## HOPX – Homeodomain-only protein, Homo sapiens [Q9BPY8]

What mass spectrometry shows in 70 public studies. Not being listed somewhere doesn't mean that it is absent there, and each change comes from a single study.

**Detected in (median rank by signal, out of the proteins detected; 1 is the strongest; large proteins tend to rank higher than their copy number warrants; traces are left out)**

• skin organoid epidermis  rank 460 of 7100 (1 study)
• tear fluid and conjunctival cells  rank 360 of 1100 (1 study)
• saliva  rank 330 of 860 (4 studies, 210 to 430)
• epidermis of skin equivalent  rank 750 of 3700 (1 study)
• sputum  rank 410 of 960 (1 study)
• tear fluid  rank 730 of 3000 (3 studies, 620 to 1500)
• alveolar type 2 epithelial cells  rank 720 of 2600 (1 study)
• skin  rank 890 of 3700 (5 studies, 350 to 1200)
• ocular surface  rank 590 of 1600 (1 study)
• mobilized peripheral blood CD34+ cells  rank 1500 of 8300 (1 study)
• dermal interstitial fluid  rank 680 of 1300 (1 study)
• lung  rank 1100 of 3100 (5 studies, 450 to 1400)
• uterine fluid  rank 1200 of 2400 (1 study)
• motor cortex  rank 1400 of 3000 (1 study)
• metastatic tumor  rank 1200 of 2100 (1 study)
• dorsolateral prefrontal cortex  rank 1500 of 2800 (1 study)
• leukemic stem/progenitor cells  rank 2500 of 7800 (1 study)
• esophagus  rank 1900 of 4100 (2 studies, 360 to 3500)
• bronchial epithelial cells (Homo sapiens with Severe acute respiratory syndrome-related coronavirus)  rank 2200 of 5400 (1 study)
• thrombus  rank 1500 of 2300 (1 study)
• perirhinal cortex  rank 2200 of 4900 (1 study)
• prostate  rank 1600 of 2500 (1 study)
• tumor interstitial fluid  rank 1500 of 2200 (1 study)
• cardiac organoids  rank 2600 of 6600 (1 study)
• telencephalic organoids  rank 2500 of 5900 (1 study)
• premotor cortex  rank 2000 of 3700 (1 study)
• head and neck squamous cell carcinoma tumor  rank 3200 of 9200 (1 study)
• bronchial epithelial cells  rank 2600 of 5500 (1 study)
• medulla oblongata  rank 1900 of 2900 (1 study)
• temporal lobe  rank 2100 of 3800 (1 study)
• white matter  rank 2200 of 3600 (1 study)
• bronchial epithelial cells (Homo sapiens with Severe acute respiratory syndrome coronavirus 2)  rank 2700 of 5400 (1 study)
• KG-1a cells  rank 3100 of 6000 (1 study)
• hippocampus  rank 2800 of 4700 (2 studies, 2700 to 2900)
• thyroid gland  rank 2600 of 4000 (1 study)
• pancreatic tumor  rank 3700 of 8200 (2 studies, 3100 to 4300)
• CA1 region of hippocampus  rank 3100 of 5300 (1 study)
• CD34+ hematopoietic stem/progenitor cells  rank 3500 of 7000 (1 study)
• CD8+ CAR-T cells  rank 3500 of 6400 (1 study)
• cerebral cortex  rank 3300 of 5600 (1 study)
• lentoid bodies  rank 4200 of 8700 (1 study)
• colorectal tumor  rank 4100 of 8000 (2 studies, 3700 to 4600)
• jejunal enterocytes  rank 3800 of 6200 (1 study)
• jejunal mucosa  rank 4300 of 6400 (1 study)
• ovarian tumor  rank 5100 of 8100 (2 studies, 5100 to 5200)
• lymphoma cell lines  rank 5500 of 9100 (1 study)
• kidney endothelial cells  rank 5300 of 8500 (1 study)
• GAMG cells  rank 5000 of 7400 (1 study)
• lung endothelial cells  rank 5500 of 8500 (1 study)
• prefrontal cortex  rank 5700 of 8500 (1 study)

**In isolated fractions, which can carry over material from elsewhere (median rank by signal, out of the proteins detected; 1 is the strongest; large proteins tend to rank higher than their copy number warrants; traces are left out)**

• hippocampus, lysis buffer extract  rank 680 of 4300 (1 study)

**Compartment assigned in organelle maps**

• cytosol  HEK293 cells

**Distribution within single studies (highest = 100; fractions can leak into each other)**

• TALL-104 cells 100, Kasumi-9 cells 85, KOPN-8 cells 61, LC4-1 cells 55, down to NALM-6 cells 3

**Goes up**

• osteogenic induction for 14 days vs growth medium (day 0), control shRNA cells, in human ASC/TERT1 adipose-derived mesenchymal stem cells carrying a control shRNA vector: 5.6x (n=3)
• DZNep vs vehicle, SARS-CoV-2 infected, in primary normal human bronchial epithelial cells (NHBE) grown in culture: 1.6x (n=6)
• embryoid body differentiation vs undifferentiated stem cells, in embryoid bodies differentiated from human HS980 embryonic stem cells vs human HS980 embryonic stem cells: 7.7x (n=3)
• Ngn2-induced neurons (18 days) vs hiPSCs, in human hiPSC-derived Ngn2-induced neurons vs human hiPSCs: 4.9x (n=2)
• day 120 vs day 40 in hSYN1::dTomato+ neurons, in hSYN1::dTomato-positive cells FACS-sorted from telencephalic organoids grown from human H9 dual reporter stem cells: 1.4x (n=3)
• day 90 vs day 60, in intact dorsal forebrain-enriched telencephalic organoids grown from human H9 embryonic stem cells: 1.9x (n=3)

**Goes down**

• active eosinophilic esophagitis vs controls without active disease, in esophageal biopsies from people: 2.3x (n=15)
• lung tumor vs normal tumor-adjacent tissue, in lung tissue of non-small cell lung cancer patients: 2.7x (n=25)
• large cell neuroendocrine carcinoma vs adenocarcinoma, in early-stage non-small cell lung cancer tumours: 1.4x (n=10)
• 2 days after wounding vs 1 day after wounding, in full-thickness skin biopsies from leg wounds of healthy older adults: 3x (n=14)
• 7 days after wounding vs 1 day after wounding, in full-thickness skin biopsies from leg wounds of healthy older adults: 2.9x (n=14)

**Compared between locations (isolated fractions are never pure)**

• nucleus vs cytosol, resting cells, in Homo sapiens CD4+ T cells: 6.5x lower (n=3)
• membrane/organelle fraction vs cytosol, resting cells, in Homo sapiens CD4+ T cells: 4.1x lower (n=3)
• immortalized HCMEC/D3 cells vs primary HBMVEC, in Homo sapiens: 10x higher (n=3)
• hSYN1::dTomato+ neurons vs SOX2::EGFP+ progenitors at day 90, in Homo sapiens: 4.6x lower (n=3)
• hSYN1::dTomato+ neurons vs SOX2::EGFP+ progenitors at day 120, in Homo sapiens: 2.9x lower (n=3)

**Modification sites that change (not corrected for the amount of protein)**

• S70 phosphorylation (Q9BPY8): MRTX1257 (72 h) vs DMSO, in human NCI-H358 lung cancer cells: 2.7x higher (n=4)